**Protein content of biceps femoris muscle from wild-type domestic pigs (1 to 226 of 906)**

Biceps femoris, a hindlimb skeletal muscle, was taken from wild-type domestic pigs that served as healthy controls in a study of a genetically engineered Duchenne muscular dystrophy pig model. Proteins were extracted from whole tissue, digested with trypsin and quantified by label-free mass spectrometry.

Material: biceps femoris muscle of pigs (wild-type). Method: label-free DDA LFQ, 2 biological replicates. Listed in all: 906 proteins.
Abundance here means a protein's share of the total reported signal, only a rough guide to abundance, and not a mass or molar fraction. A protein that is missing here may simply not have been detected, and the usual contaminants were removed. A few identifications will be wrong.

| gene or accession | protein name | share (%) |
| --- | --- | --- |
| MYH4 | Myosin-4 | 28 |
| ACTA1 | Actin, alpha skeletal muscle | 7.4 |
| XP_020931560.1 | titin | 7 |
| CKM | Creatine kinase M-type | 4.4 |
| GAPDH | Glyceraldehyde-3-phosphate dehydrogenase | 3.8 |
| NP_999539.2 | myosin light chain 1/3, skeletal muscle isoform | 3.6 |
| NP_001006592.1 | myosin regulatory light chain 2, skeletal muscle isoform | 2.8 |
| XP_020943663.1 | fructose-bisphosphate aldolase A isoform X4 | 2.8 |
| XP_003122636.2 | glycogen phosphorylase, muscle form | 2.4 |
| LDHA | L-lactate dehydrogenase A chain | 2.4 |
| MYH1 | Myosin-1 | 2.4 |
| XP_020954782.1 | pyruvate kinase PKM isoform X7 | 2.3 |
| ENO3 | Beta-enolase | 2.3 |
| XP_020939594.1 | tropomyosin alpha-1 chain isoform X2 | 1.8 |
| XP_005660264.1 | tropomyosin beta chain isoform X2 | 1.7 |
| XP_003122540.1 | alpha-actinin-3 isoform X2 | 1.4 |
| XP_020941340.1 | sarcoplasmic/endoplasmic reticulum calcium ATPase 1 isoform X1 | 1.3 |
| MYH7 | Myosin-7 | 1.2 |
| XP_020931125.1 | nebulin | 1.1 |
| XP_020937506.1 | troponin T, fast skeletal muscle isoform X36 | 0.84 |
| XP_003127419.3 | myosin-binding protein C, fast-type | 0.82 |
| TPI1 | Triosephosphate isomerase | 0.8 |
| ALB | Albumin | 0.72 |
| MYH2 | Myosin-2 | 0.72 |
| XP_020934104.1 | phosphoglycerate mutase 2 isoform X1 | 0.7 |
| XP_020949232.1 | phosphoglucomutase-1 isoform X2 | 0.59 |
| NP_001001862.1 | troponin C, skeletal muscle | 0.54 |
| XP_020931561.1 | myomesin-2 | 0.53 |
| XP_020944232.1 | calsequestrin-1 isoform X1 | 0.46 |
| PGK1 | Phosphoglycerate kinase 1 | 0.44 |
| CA3 | Carbonic anhydrase 3 | 0.43 |
| AK1 | Adenylate kinase isoenzyme 1 | 0.43 |
| PFKM | ATP-dependent 6-phosphofructokinase, muscle type | 0.41 |
| GPI | Glucose-6-phosphate isomerase | 0.38 |
| NP_001230595.1 | alpha-actinin-2 | 0.37 |
| XP_005657826.1 | filamin-C isoform X5 | 0.37 |
| NP_001027530.1 | troponin I, fast skeletal muscle | 0.33 |
| XP_020922812.1 | collagen alpha-1(I) chain isoform X1 | 0.28 |
| XP_005657482.2 | LIM domain-binding protein 3 | 0.27 |
| XP_020921929.1 | myosin-8 isoform X1 | 0.26 |
| XP_020946577.1 | glycerol-3-phosphate dehydrogenase | 0.26 |
| XP_005665357.1 | myomesin-1 isoform X1 | 0.23 |
| XP_020921943.1 | myosin-13 | 0.22 |
| TPM3 | Tropomyosin alpha-3 chain | 0.2 |
| HBB | Hemoglobin subunit beta | 0.2 |
| XP_001929445.4 | ATP synthase subunit beta, mitochondrial | 0.2 |
| XP_020942626.1 | hemoglobin subunit alpha-like | 0.2 |
| MYOZ1 | Myozenin-1 | 0.19 |
| XP_005657046.1 | fructose-bisphosphate aldolase C isoform X1 | 0.19 |
| XP_020934123.1 |  | 0.19 |
| MB | Myoglobin | 0.17 |
| XP_020936634.1 | tropomyosin beta chain isoform X1 | 0.16 |
| XP_020950938.1 | alpha-enolase isoform X1 | 0.15 |
| ATP5F1A | ATP synthase F(1) complex subunit alpha, mitochondrial | 0.13 |
| XP_005670706.1 | myosin regulatory light chain 2, ventricular/cardiac muscle isoform isoform X1 | 0.13 |
| XP_020948346.1 | myosin-binding protein C, slow-type isoform X10 | 0.12 |
| DES | Desmin | 0.12 |
| XP_020933437.1 | elongation factor 1-alpha 2 | 0.12 |
| XP_020931400.1 | collagen alpha-3(VI) chain | 0.12 |
| ATP2A3 | Sarcoplasmic/endoplasmic reticulum calcium ATPase 3 | 0.12 |
| NP_999540.1 | four and a half LIM domains protein 1 | 0.11 |
| XP_020937947.1 | creatine kinase S-type, mitochondrial isoform X1 | 0.11 |
| NP_001231582.1 | serotransferrin precursor | 0.11 |
| NP_001265702.1 | myosin light chain 3 | 0.096 |
| XP_020942363.1 | sarcalumenin isoform X3 | 0.093 |
| NP_001231082.1 | malate dehydrogenase, mitochondrial | 0.088 |
| NP_001230836.1 | heat shock cognate 71 kDa protein | 0.087 |
| XP_020946047.1 | plectin isoform X24 | 0.084 |
| NP_001001534.1 | ryanodine receptor 1 | 0.081 |
| XP_005653783.1 | myosin-binding protein H isoform X1 | 0.074 |
| XP_005655471.1 | AMP deaminase 1 isoform X3 | 0.072 |
| ACO2 | Aconitate hydratase, mitochondrial | 0.068 |
| XP_020946619.1 | parvalbumin alpha isoform X2 | 0.065 |
| XP_020939030.1 | obscurin isoform X26 | 0.064 |
| VIM | Vimentin | 0.063 |
| NP_001157479.1 | isocitrate dehydrogenase | 0.061 |
| XP_020930148.1 | myc box-dependent-interacting protein 1 isoform X34 | 0.061 |
| NP_001161104.2 | fructose-1,6-bisphosphatase isozyme 2 | 0.059 |
| P62802 | Histone H4 | 0.058 |
| XP_005654459.1 | elongation factor 1-alpha 1 isoform X1 | 0.058 |
| XP_003133393.1 | ADP/ATP translocase 1 | 0.056 |
| NP_001230584.1 | collagen alpha-2(I) chain precursor | 0.054 |
| XP_003124542.3 | tripartite motif-containing protein 72 | 0.054 |
| XP_020943626.1 | myosin-16-like | 0.052 |
| TUBB | Tubulin beta chain | 0.052 |
| HSPB1 | Heat shock protein beta-1 | 0.051 |
| XP_003354050.1 | elongation factor 2 isoform X1 | 0.047 |
| UBA52/UBC | Ubiquitin-ribosomal protein eL40 fusion protein | 0.047 |
| XP_020957414.1 | PDZ and LIM domain protein 5 isoform X8 | 0.046 |
| XP_013836784.2 | myosin-3 | 0.045 |
| GOT2 | Aspartate aminotransferase, mitochondrial | 0.042 |
| HSP90AA1 | Heat shock protein HSP 90-alpha | 0.04 |
| XP_003359596.1 | kelch-like protein 41 | 0.04 |
| ACTB | Actin, cytoplasmic 1 | 0.04 |
| VDAC1 | Non-selective voltage-gated ion channel VDAC1 | 0.039 |
| GOT1 | Aspartate aminotransferase, cytoplasmic | 0.038 |
| XP_020926755.1 | collagen alpha-1(VI) chain | 0.038 |
| TNNC1 | Troponin C, slow skeletal and cardiac muscles | 0.037 |
| ANXA2 | Annexin A2 | 0.037 |
| XP_020936354.1 | phosphorylase b kinase regulatory subunit alpha, skeletal muscle isoform isoform X5 | 0.035 |
| CS | Citrate synthase, mitochondrial | 0.035 |
| NP_001072131.1 | protein DJ-1 | 0.034 |
| ATP2A2 | Sarcoplasmic/endoplasmic reticulum calcium ATPase 2 | 0.033 |
| MDH1 | Malate dehydrogenase, cytoplasmic | 0.033 |
| XP_001926664.3 | cytochrome b-c1 complex subunit 1, mitochondrial isoform X4 | 0.033 |
| XP_020923210.1 | 14-3-3 protein epsilon isoform X1 | 0.032 |
| XP_003132938.1 | phosphatidylethanolamine-binding protein 1 isoform X1 | 0.032 |
| XP_020941477.1 | mimecan isoform X1 | 0.031 |
| XP_020938158.1 | collagen alpha-2(VI) chain | 0.03 |
| XP_020940050.1 | PDZ and LIM domain protein 7 isoform X11 | 0.03 |
| PDLIM3 | PDZ and LIM domain protein 3 | 0.029 |
| XP_001928934.3 | C->U-editing enzyme APOBEC-2 | 0.028 |
| XP_020955504.1 | histone H2B type 1-K | 0.026 |
| XP_020946209.1 | collagen alpha-1(XIV) chain isoform X4 | 0.026 |
| XP_005662019.1 | 14-3-3 protein gamma | 0.026 |
| XP_005672670.3 | annexin A6 | 0.025 |
| NP_001001867.1 | galectin-1 | 0.025 |
| NP_001302639.1 | tubulin alpha-1A chain | 0.025 |
| XP_020932204.1 | myotilin isoform X1 | 0.025 |
| XP_020937155.1 | adenylosuccinate synthetase isozyme 1 isoform X1 | 0.024 |
| XP_005666204.1 | cytochrome c oxidase subunit 5A, mitochondrial | 0.024 |
| TNNT1 | Troponin T, slow skeletal muscle | 0.024 |
| XP_020951155.1 | basement membrane-specific heparan sulfate proteoglycan core protein isoform X17 | 0.024 |
| XP_020923476.1 | eukaryotic translation initiation factor 5A-1 isoform X2 | 0.024 |
| XP_020944105.1 | prelamin-A/C isoform X1 | 0.023 |
| HADHA | Trifunctional enzyme subunit alpha, mitochondrial | 0.022 |
| XP_020919722.1 | troponin I, slow skeletal muscle isoform X1 | 0.022 |
| XP_013853733.2 | phosphorylase b kinase regulatory subunit beta isoform X3 | 0.022 |
| VCL | Vinculin | 0.021 |
| XP_020938417.1 | carnosine synthase 1 isoform X2 | 0.021 |
| XP_020954894.1 | myosin-6 isoform X2 | 0.021 |
| CAPZB | F-actin-capping protein subunit beta | 0.021 |
| XP_003124603.3 | cytochrome b-c1 complex subunit 2, mitochondrial | 0.021 |
| PPIA | Peptidyl-prolyl cis-trans isomerase A | 0.02 |
| VCP | Transitional endoplasmic reticulum ATPase | 0.02 |
| NP_001229990.1 | alpha-actinin-1 | 0.02 |
| CYCS | Cytochrome c | 0.02 |
| XP_005663515.1 | tropomodulin-4 isoform X1 | 0.02 |
| CFL2 | Cofilin-2 | 0.02 |
| XP_020948514.1 | myosin light chain 6B | 0.02 |
| XP_013849669.2 | neuroblast differentiation-associated protein AHNAK | 0.019 |
| CRYAB | Alpha-crystallin B chain | 0.019 |
| NP_001090924.1 | F-actin-capping protein subunit alpha-2 | 0.019 |
| DCN | Decorin | 0.019 |
| NP_001191699.1 | O-acetyl-ADP-ribose deacetylase MACROD1 | 0.019 |
| NP_001230248.1 | immunoglobulin lambda-like polypeptide 5 precursor | 0.019 |
| XP_020937509.1 | troponin T, fast skeletal muscle isoform X37 | 0.018 |
| NP_001182437.1 | glycogen | 0.018 |
| NP_001230268.1 | lumican precursor | 0.018 |
| XP_013852658.1 | histone H2A type 2-C | 0.018 |
| XP_020920663.1 | ATP synthase subunit gamma, mitochondrial isoform X3 | 0.018 |
| XP_003125211.1 | calmodulin | 0.017 |
| HSPA1B | Heat shock 70 kDa protein 1B | 0.017 |
| NP_001231403.1 | peroxiredoxin-2 | 0.017 |
| SDHA | Succinate dehydrogenase [ubiquinone] flavoprotein subunit, mitochondrial | 0.016 |
| XP_020937987.1 | myozenin-3 isoform X2 | 0.016 |
| XP_003127107.1 | heat shock protein beta-6 | 0.016 |
| VDAC2 | Non-selective voltage-gated ion channel VDAC2 | 0.016 |
| XP_020941497.1 | UTP--glucose-1-phosphate uridylyltransferase isoform X1 | 0.016 |
| XP_020954007.1 | synemin | 0.016 |
| DLD | Dihydrolipoyl dehydrogenase, mitochondrial | 0.015 |
| XP_020941276.1 | histone-lysine N-methyltransferase SMYD1 isoform X1 | 0.015 |
| XP_005672173.1 | NADH-ubiquinone oxidoreductase 75 kDa subunit, mitochondrial | 0.015 |
| FH | Fumarate hydratase, mitochondrial | 0.015 |
| XP_020934722.1 | 2-oxoglutarate dehydrogenase, mitochondrial isoform X3 | 0.014 |
| NP_001241645.1 | 60 kDa heat shock protein, mitochondrial | 0.014 |
| HADH | Hydroxyacyl-coenzyme A dehydrogenase, mitochondrial | 0.014 |
| AKR1B1 | Aldo-keto reductase family 1 member B1 | 0.014 |
| XP_003355931.2 | alpha-actinin-4 isoform X3 | 0.013 |
| XP_001927992.1 | lactoylglutathione lyase | 0.013 |
| HPX | Hemopexin | 0.013 |
| FBN1 | Fibrillin-1 | 0.013 |
| NP_001231327.1 | pyruvate dehydrogenase E1 component subunit beta, mitochondrial | 0.013 |
| XP_020956357.1 | synaptopodin-2 isoform X1 | 0.013 |
| LDHB | L-lactate dehydrogenase B chain | 0.013 |
| FABP3 | Fatty acid-binding protein, heart | 0.013 |
| XP_003122400.2 | tubulin beta-4B chain | 0.013 |
| XP_020921244.1 | succinate--CoA ligase | 0.013 |
| XP_003135523.1 | biglycan isoform X2 | 0.012 |
| XP_020925256.1 | glycogenin-1 isoform X2 | 0.012 |
| NP_001033089.1 | peptidyl-prolyl cis-trans isomerase FKBP1A | 0.012 |
| NP_001231332.1 | electron transfer flavoprotein subunit alpha, mitochondrial | 0.012 |
| XP_003125917.1 | synaptophysin-like protein 2 isoform X2 | 0.012 |
| XP_005662598.1 | reticulon-4 isoform X3 | 0.012 |
| XP_020935213.1 | dystrophin isoform X11 | 0.011 |
| NP_001335901.1 | trifunctional enzyme subunit beta, mitochondrial | 0.011 |
| XP_020934317.1 | histone H2A.V | 0.011 |
| XP_020932660.1 | NAD(P) transhydrogenase, mitochondrial isoform X1 | 0.011 |
| SOD1 | Superoxide dismutase [Cu-Zn] | 0.011 |
| NP_001231345.1 | profilin-1 | 0.011 |
| XP_003129266.2 | annexin A5 | 0.011 |
| XP_020921753.1 | ATP synthase subunit d, mitochondrial isoform X2 | 0.011 |
| PCMT1 | Protein-L-isoaspartate(D-aspartate) O-methyltransferase | 0.01 |
| XP_020949365.1 | cytochrome c oxidase subunit 4 isoform 1, mitochondrial | 0.01 |
| XP_005660855.3 | elongation factor 1-gamma | 0.01 |
| XP_020922018.1 | tropomodulin-1 | 0.0099 |
| NP_998993.1 | IgG heavy chain precursor | 0.0098 |
| XP_003360292.2 | pyruvate dehydrogenase E1 component subunit alpha, somatic form, mitochondrial | 0.0097 |
| XP_005652426.1 | alpha-2-HS-glycoprotein | 0.0097 |
| NP_001093400.1 | fatty acid synthase | 0.0096 |
| XP_003125491.1 | cytochrome c1, heme protein, mitochondrial | 0.0095 |
| XP_005665516.1 | cytochrome b-c1 complex subunit 6, mitochondrial isoform X1 | 0.0094 |
| XP_005664555.1 | cytochrome c oxidase subunit 6B1 isoform X1 | 0.0093 |
| ALDH2 | Aldehyde dehydrogenase, mitochondrial | 0.0093 |
| XP_020940040.1 | PDZ and LIM domain protein 7 isoform X6 | 0.0093 |
| GDI2 | Rab GDP dissociation inhibitor beta | 0.0092 |
| XP_020922642.1 | polymerase I and transcript release factor | 0.0092 |
| IDH3A | Isocitrate dehydrogenase [NAD] subunit alpha, mitochondrial | 0.0092 |
| NP_999292.2 | superoxide dismutase | 0.0092 |
| NP_001258644.1 | laminin subunit gamma-1 precursor | 0.009 |
| NP_001157984.1 | phosphate carrier protein, mitochondrial | 0.0089 |
| XP_020938403.1 | glutathione S-transferase P-like isoform X3 | 0.0088 |
| XP_003125080.1 | sepiapterin reductase | 0.0087 |
| XP_020956671.1 | WD repeat-containing protein 1 | 0.0087 |
| XP_005655336.1 | very long-chain specific acyl-CoA dehydrogenase, mitochondrial isoform X3 | 0.0086 |
| PPP1CB | Serine/threonine-protein phosphatase PP1-beta catalytic subunit | 0.0086 |
| XP_005662305.1 | asporin isoform X1 | 0.0086 |
| NP_001231460.1 | thioredoxin-dependent peroxide reductase, mitochondrial | 0.0086 |
| XP_003129141.2 | starch-binding domain-containing protein 1 | 0.0083 |
| XP_020946119.1 | elongation factor 1-delta isoform X2 | 0.0083 |
| XP_020922086.1 | protein disulfide-isomerase | 0.0083 |
| NP_001093665.1 | eukaryotic initiation factor 4A-II | 0.0083 |
| XP_020948035.1 | alpha-2-macroglobulin isoform X2 | 0.008 |
| XP_020957888.1 | voltage-dependent calcium channel subunit alpha-2/delta-1 isoform X17 | 0.008 |
| XP_020954088.1 | histone H1.1 | 0.0079 |
| XP_003125105.1 | poly(rC)-binding protein 1 | 0.0078 |

Myosin-4 (the fast IIb heavy chain) leads the list, followed by skeletal actin, titin, creatine kinase M and glycolytic enzymes such as GAPDH, aldolase A, pyruvate kinase, beta-enolase and lactate dehydrogenase A. This fits a fast, glycolytic muscle. Albumin and haemoglobin chains come from blood held in the tissue.